Title: LTN1 – E3 ubiquitin-protein ligase listerin, Chlorocebus sabaeus

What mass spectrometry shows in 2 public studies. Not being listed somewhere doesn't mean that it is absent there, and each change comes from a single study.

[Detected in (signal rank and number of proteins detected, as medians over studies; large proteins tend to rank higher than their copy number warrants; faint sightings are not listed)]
COS-7 cells	no. 2500 of 7900 (1 study)

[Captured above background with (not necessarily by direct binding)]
GFP-Rac1 Q61L pull-down vs GFP alone, in anti-GFP pull-downs from transfected COS7 cells: quantified only in Rac1 Q61L (n=3)
GFP-Rac1 P29S/Q61L pull-down vs GFP alone, in anti-GFP pull-downs from transfected COS7 cells: quantified only in Rac1 P29S/Q61L (n=3)